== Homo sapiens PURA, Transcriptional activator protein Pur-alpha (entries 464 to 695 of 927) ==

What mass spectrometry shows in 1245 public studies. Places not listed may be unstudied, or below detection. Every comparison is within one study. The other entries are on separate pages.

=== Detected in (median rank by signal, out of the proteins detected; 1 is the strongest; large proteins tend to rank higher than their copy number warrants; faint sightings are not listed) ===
• 143B cells | #1900 of 4500 (1 study)
• hTERT-BJ-5ta fibroblasts | #1300 of 2300 (1 study)
• hematopoietic stem cells | #1600 of 3500 (1 study)
• JJN-3 cells | #2600 of 8400 (1 study)
• iPSC-derived astrocytes | #2300 of 6800 (4 studies, 2200 to 3900)
• monocyte-derived mature dendritic cells | #1700 of 3900 (1 study)
• monocyte-derived macrophages | #2100 of 5700 (7 studies, 1600 to 3500)
• SW480 and SW620 cells | #1700 of 3700 (1 study)
• HFFF-TERT fibroblasts (Homo sapiens with Vaccinia virus) | #2300 of 6900 (2 studies, 2100 to 2500)
• MRC-5 cells (Homo sapiens with Simian adenovirus Y25 with Severe acute respiratory syndrome coronavirus 2) | #2200 of 5900 (1 study)
• pleura | #2100 of 5500 (1 study)
• mature monocyte-derived dendritic cells (Homo sapiens with human herpesvirus 2) | #1800 of 3800 (1 study)
• RT-112 cells | #1400 of 2600 (1 study)
• A549 cells (Homo sapiens with Influenza A virus) | #2400 of 7100 (4 studies, 2000 to 3400)
• T cells | #1800 of 4000 (5 studies, 930 to 2900)
• HEK293T cells | #2100 of 5600 (38 studies, middle half 1400 to 2700)
• NCI-H1568 cells | #2400 of 7200 (1 study)
• organotypic epidermis | #2300 of 6700 (1 study)
• WI-38 cells | #1400 of 2500 (1 study)
• skeletal muscle myotubes | #1700 of 3400 (2 studies, 1600 to 1800)
• CHLA-266 cells | #1500 of 2700 (1 study)
• OPM-2 cells | #2600 of 8100 (1 study)
• liver spheroids | #2200 of 5900 (1 study)
• granulosa cells | #2100 of 5200 (2 studies, 1600 to 2600)
• LOUCY cells | #1700 of 3600 (1 study)
• bone marrow mesenchymal progenitor cells | #1700 of 3500 (1 study)
• HepaRG cells | #1400 of 2300 (2 studies, 1100 to 1700)
• AGS cells | #2100 of 5300 (3 studies, 2000 to 2900)
• lung endothelial cells | #2700 of 8500 (1 study)
• pancreatic cancer cells | #2300 of 6300 (3 studies, 2200 to 2500)
• endothelial colony forming cells | #2700 of 8300 (1 study)
• epithelium overlying fibroblastic foci | #1500 of 2500 (1 study)
• 2102Ep cells | #1700 of 3200 (1 study)
• cultured cancer cells | #2700 of 8300 (1 study)
• fibroblasts (Homo sapiens with human cytomegalovirus) | #2400 of 6600 (1 study)
• keratinocytes | #1900 of 4200 (4 studies, 1500 to 2600)
• SH-SY5Y cells | #2600 of 7500 (12 studies, middle half 2200 to 3100)
• monocytes | #1600 of 3000 (3 studies, 1300 to 1900)
• mature monocyte-derived dendritic cells | #1800 of 3800 (1 study)
• HUVEC | #2600 of 7500 (4 studies, 2400 to 2700)
• leukemic stem/progenitor cells | #2600 of 7800 (1 study)
• SaOS-2 cells | #2200 of 5400 (2 studies, 1200 to 3200)
• Huh7 cells (Homo sapiens with Severe acute respiratory syndrome coronavirus 2) | #2300 of 5900 (2 studies, 2000 to 2600)
• JeKo-1 cells | #2200 of 5500 (1 study)
• gingival fibroblasts (Homo sapiens with Human alphaherpesvirus 1) | #2200 of 5200 (1 study)
• GSC456 glioblastoma stem cells | #2500 of 7000 (1 study)
• HPAF-II cells | #2100 of 4900 (1 study)
• Hep3B2.1-7 cells | #2400 of 6600 (1 study)
• hepatocyte spheroids | #1800 of 3400 (2 studies, 1600 to 1900)
• brain endothelial cells | #2800 of 8500 (1 study)
• uterine fluid | #1500 of 2400 (1 study)
• kidney tubular epithelial cells | #2900 of 9200 (1 study)
• SW620 cells | #2500 of 6800 (3 studies, 1500 to 2900)
• prostate cancer cells | #2800 of 8400 (2 studies, 1300 to 4300)
• SGBS preadipocytes | #1600 of 2600 (1 study)
• transplanted colon organoids | #2100 of 4700 (1 study)
• trophectoderm-like cells | #2800 of 8600 (1 study)
• aortic smooth muscle cells | #2200 of 5300 (1 study)
• aortic endothelial cells | #2400 of 6100 (2 studies, 2200 to 2600)
• OECM-1 cells | #2500 of 6700 (1 study)
• MRC-5 cells | #2400 of 5900 (1 study)
• RPTEC/TERT1 cells | #1900 of 4000 (1 study)
• LS180 cells | #3200 of 11000 (1 study)
• monocyte-derived mature dendritic cells (Homo sapiens with Human alphaherpesvirus 1) | #1900 of 3900 (1 study)
• iPSC-derived macrophages | #2100 of 4500 (4 studies, 1800 to 3500)
• THP-1 cells (Homo sapiens with Mycobacterium marinum) | #1700 of 3100 (1 study)
• MDA-MB-468 cells | #2300 of 5600 (5 studies, 1600 to 3000)
• HPB-ALL cells | #1800 of 3200 (1 study)
• A549 cells | #2500 of 6300 (22 studies, middle half 2000 to 2900)
• P12-ICHIKAWA cells | #1800 of 3300 (1 study)
• SUIT-2 cells | #1400 of 2100 (1 study)
• pancreatic duct-like organoids | #2200 of 5000 (2 studies, 1700 to 2700)
• Panc-1 cells | #2500 of 6600 (5 studies, 1900 to 3600)
• ileum | #1800 of 3500 (1 study)
• MDA-MB-415 cells | #2000 of 4000 (1 study)
• HFF-1 cells (Homo sapiens with Human betaherpesvirus 5) | #2200 of 5100 (1 study)
• differentiated neural progenitor cells | #2400 of 5900 (1 study)
• cerebral organoids | #2400 of 5700 (8 studies, middle half 1400 to 3300)
• Ramos cells | #2100 of 4500 (5 studies, 1300 to 3500)
• NCI-H838 cells | #1700 of 3100 (1 study)
• SK-BR-3 cells | #2400 of 5700 (2 studies, 2200 to 2600)
• HFF-1 cells (Homo sapiens with Monkeypox virus) | #1700 of 3000 (1 study)
• MCF7 and T47D cells | #2700 of 7400 (1 study)
• LM3 cells | #2300 of 5300 (1 study)
• RC-K8 cells | #2800 of 7800 (1 study)
• HLE-B3 cells | #2200 of 4600 (1 study)
• monocyte-derived mature dendritic cells (Homo sapiens with Human alphaherpesvirus 2) | #2000 of 3900 (1 study)
• dermal lymphatic endothelial cells | #2200 of 4600 (1 study)
• A2780 cells | #2500 of 6100 (4 studies, 1300 to 3000)
• induced regulatory T cells | #1900 of 3500 (1 study)
• SW1463 cells | #3000 of 8600 (1 study)
• SUP-T1 cells | #1800 of 3100 (1 study)
• HSB-2 cells | #1800 of 3300 (1 study)
• Hs 578T cells | #2400 of 5600 (2 studies, 1800 to 3000)
• CD34+ bone marrow cells | #2000 of 4100 (1 study)
• Huh7 xenograft tumor (Homo sapiens with Mus musculus) | #2100 of 4400 (1 study)
• urothelial tumoroids | #2000 of 3800 (1 study)
• GAMG cells | #2700 of 7000 (2 studies, 2300 to 3100)
• HepG2 cells | #2600 of 6400 (18 studies, middle half 1900 to 3100)
• mature monocyte-derived dendritic cells (Homo sapiens with human herpesvirus 1) | #2000 of 3800 (1 study)
• MUTZ-3 cells | #2100 of 4200 (1 study)
• MOLT-16 cells | #1900 of 3400 (1 study)
• urothelial tumor cells | #2000 of 3700 (1 study)
• K562 cells | #2500 of 6000 (22 studies, middle half 1800 to 2800)
• imBMEP-A cells | #1900 of 3500 (1 study)
• luminal progenitor cells | #2500 of 5800 (1 study)
• blood neutrophils | #2100 of 4200 (4 studies, 1300 to 2400)
• MOLT-4 cells | #2500 of 5600 (2 studies, 2100 to 2800)
• QBI-293 cells | #2800 of 7000 (1 study)
• HK-2 cells (Homo sapiens with Severe acute respiratory syndrome coronavirus 2) | #2200 of 4300 (1 study)
• CuFi-5 cells | #2000 of 3700 (1 study)
• cytotrophoblast progenitor cells | #1800 of 2900 (1 study)
• NCI-H1650 cells | #1900 of 3300 (1 study)
• MIA PaCa-2 cells | #2500 of 5700 (8 studies, middle half 2000 to 3200)
• kidney organoids | #2100 of 3800 (2 studies, 1900 to 2300)
• HAP1 cells | #2800 of 7100 (10 studies, middle half 2300 to 3000)
• D283 Med cells | #3300 of 9600 (1 study)
• HFFF-TERT fibroblasts (Homo sapiens with human cytomegalovirus) | #2500 of 5800 (1 study)
• MCF7-TR cells | #1900 of 3100 (1 study)
• pancreatic stellate cells | #1800 of 2800 (2 studies, 860 to 2700)
• colorectal adenoma | #2400 of 5200 (2 studies, 1900 to 3000)
• ALL-SIL cells | #1900 of 3300 (1 study)
• U1 cells (Homo sapiens with Human immunodeficiency virus 1) | #2700 of 6400 (1 study)
• A1847 cells | #2200 of 4400 (1 study)
• breast cell lines | #1600 of 2300 (1 study)
• H4 cells | #2400 of 5100 (1 study)
• UPMM3 cells | #1900 of 3200 (1 study)
• EBC-1 cells | #2400 of 5000 (2 studies, 1800 to 3000)
• patient-derived tumoroids | #2800 of 6600 (1 study)
• K029A cells | #2700 of 6300 (1 study)
• macrophages | #2100 of 3900 (1 study)
• PNT1A cells | #2500 of 5300 (1 study)
• N/TERT keratinocytes | #2300 of 4700 (1 study)
• KBM-7 cells | #3000 of 7500 (1 study)
• lentoid bodies | #3200 of 8700 (1 study)
• renal proximal tubular epithelial cells (Homo sapiens with BK polyomavirus) | #3000 of 7500 (1 study)
• A549-ACE2 cells (Homo sapiens with Severe acute respiratory syndrome coronavirus 2) | #2600 of 5700 (3 studies, 1700 to 3000)
• U937 cells | #2800 of 6400 (3 studies, 2700 to 3500)
• esophageal epithelium | #1700 of 2500 (1 study)
• endothelial cells | #2300 of 4300 (1 study)
• intermediate monocytes | #2200 of 4100 (1 study)
• RPMI-8226 cells | #2700 of 6200 (2 studies, 1800 to 3700)
• MFM223 and MDA-MB-231 cells | #2900 of 6900 (1 study)
• H1944 cells | #1800 of 2700 (1 study)
• nasal mucosa | #2200 of 4000 (1 study)
• epithelial cells | #1900 of 2900 (1 study)
• 1321N1 cells | #3600 of 11000 (1 study)
• colon goblet cells | #2900 of 6800 (1 study)
• iPSC-derived midbrain dopaminergic neurons | #2900 of 6800 (2 studies, 2600 to 3200)
• renal proximal tubular epithelial cells | #3000 of 7500 (1 study)
• KARPAS-45 cells | #2000 of 3400 (1 study)
• C-28/I2 cells | #2200 of 3800 (1 study)
• MelJuSo cells | #2500 of 5000 (2 studies, 1800 to 3300)
• THP-1 macrophages (Homo sapiens with Vaccinia virus) | #3000 of 7200 (1 study)
• NALM-6 cells | #3200 of 8100 (1 study)
• SiHa cells (Homo sapiens with Human papillomavirus type 16) | #2200 of 3900 (1 study)
• AML cells | #2700 of 5800 (4 studies, 2300 to 3500)
• QH cells | #2100 of 3500 (1 study)
• HUVEC-CS cells | #2800 of 5900 (1 study)
• iPSC-derived neurons | #3100 of 7400 (4 studies, 2600 to 5600)
• A-498 cells | #3100 of 7400 (1 study)
• MM.1S cells | #2700 of 5600 (8 studies, middle half 2100 to 3100)
• A549-ACE2 cells | #2700 of 5700 (3 studies, 1800 to 3100)
• HCT116 cells | #2800 of 6000 (25 studies, middle half 2400 to 3600)
• HT-1080 cells | #2600 of 5000 (5 studies, 1100 to 4900)
• GP2d cells | #2900 of 6200 (1 study)
• intracellular in epithelial cells (Pseudomonas aeruginosa with Homo sapiens) | #2400 of 4200 (1 study)
• 1BR3-hTERT cells | #3100 of 7400 (1 study)
• HGEK-16 gingival keratinocytes (Homo sapiens with Aggregatibacter aphrophilus) | #2100 of 3300 (1 study)
• ECRF24 cells | #2100 of 3300 (1 study)
• T2 cells | #2500 of 4700 (1 study)
• HGEK-16 gingival keratinocytes (Homo sapiens with Aggregatibacter actinomycetemcomitans) | #2100 of 3300 (1 study)
• meibomian gland carcinoma cells | #2300 of 3800 (1 study)
• LS174T cells | #2600 of 4700 (2 studies, 2400 to 2700)
• HCT-15 cells | #2900 of 5900 (2 studies, 2400 to 3300)
• RERF-LC-KJ cells | #2100 of 3300 (1 study)
• HGEK-16 gingival keratinocytes | #2100 of 3100 (1 study)
• MOLM-13 cells | #3300 of 7600 (2 studies, 2900 to 3600)
• Ewing sarcoma xenograft tumors (Homo sapiens with Mus musculus) | #2800 of 5600 (1 study)
• ABC-1 cells | #2200 of 3300 (1 study)
• EGI-1 cells | #2900 of 5800 (1 study)
• fibroblasts (Homo sapiens with Murine respirovirus) | #3200 of 7300 (1 study)
• KGN cells | #2400 of 4100 (3 studies, 2400 to 3100)
• colorectal cancer organoids | #3000 of 6300 (2 studies, 2700 to 3300)
• AC16 cells | #3000 of 6500 (2 studies, 2200 to 3800)
• dermal microvascular endothelial cells | #3100 of 6700 (2 studies, 2000 to 4200)
• OE33 cells | #2600 of 4600 (2 studies, 2500 to 2600)
• pancreatic cancer cell lines | #2200 of 3500 (1 study)
• lymphoblastoid cells | #2300 of 3600 (2 studies, 1700 to 2800)
• SK-N-SH cells (Homo sapiens with Japanese encephalitis virus) | #2200 of 3200 (1 study)
• NCI-H660 cells | #3700 of 9500 (1 study)
• tumor pericytes | #2800 of 5600 (1 study)
• A549 cells (Homo sapiens with Influenza B virus) | #2800 of 5300 (1 study)
• trophoblast stem cells | #2800 of 5200 (2 studies, 2700 to 2800)
• HL-60 cells | #2900 of 5600 (2 studies, 2200 to 3600)
• intestinal epithelial cell monolayers | #2800 of 5500 (1 study)
• cholangiocytes | #3300 of 7500 (1 study)
• HGEK-16 gingival keratinocytes (Homo sapiens with Aggregatibacter aphrophilus with Aggregatibacter actinomycetemcomitans) | #2200 of 3300 (1 study)
• SCC13 cells | #2600 of 4400 (1 study)
• jejunal enteroids | #3200 of 6700 (1 study)
• HPNE cells | #2800 of 4900 (1 study)
• CCRF-CEM cells | #2400 of 3600 (1 study)
• A549-ACE2 cells (Homo sapiens with Severe acute respiratory syndrome-related coronavirus) | #3000 of 5700 (1 study)
• PEER cells | #2300 of 3400 (1 study)
• cardiac microtissue | #2300 of 3300 (1 study)
• OCI-AML2 cells | #2900 of 5200 (2 studies, 2000 to 3800)
• NB4 cells | #2800 of 4900 (2 studies, 1700 to 3900)
• Huh7 cells | #3400 of 7400 (9 studies, middle half 2500 to 4000)
• ME-1 cells | #3100 of 5800 (1 study)
• SD-1 cells | #3100 of 5700 (1 study)
• A549-hACE2 cells | #3300 of 6700 (1 study)
• enteroids | #3300 of 6300 (1 study)
• A549-hACE2 cells (Homo sapiens with Severe acute respiratory syndrome coronavirus 2) | #3400 of 6700 (1 study)
• induced neurons | #3600 of 7600 (3 studies, 3500 to 5200)
• PeTa cells | #2500 of 3700 (1 study)
• iPSC-derived neural cells | #3700 of 8300 (1 study)
• myotubes | #2900 of 4800 (1 study)
• liver sinusoidal endothelial cells | #3400 of 6800 (1 study)
• Kasumi-1 cells | #2800 of 4500 (2 studies, 1600 to 4000)
• WaGa cells (Homo sapiens with Merkel cell polyomavirus) | #2700 of 4200 (1 study)
• umbilical vein endothelial cells | #3100 of 5600 (2 studies, 2700 to 3600)
• iPSC-derived cortical neurons | #3100 of 5500 (2 studies, 1900 to 4300)
• colon organoids | #3700 of 7500 (1 study)
• A549 cells (Homo sapiens with Human adenovirus C serotype 5) | #3200 of 5600 (1 study)
• brain microvascular endothelial cells | #3500 of 6500 (2 studies, 3300 to 3700)
• BeWo b30 cells | #2700 of 4000 (1 study)
• HFF cells infected with parasites (Toxoplasma gondii with Homo sapiens) | #2700 of 4000 (1 study)
• SKM-1 cells | #3400 of 6000 (1 study)
• cancer cell lines | #3600 of 6900 (2 studies)
• OCI-AML5 cells | #3300 of 5900 (1 study)
• ERα-CALUX cells | #3000 of 4700 (1 study)
• OCI-Ly1 cells | #3900 of 7900 (1 study)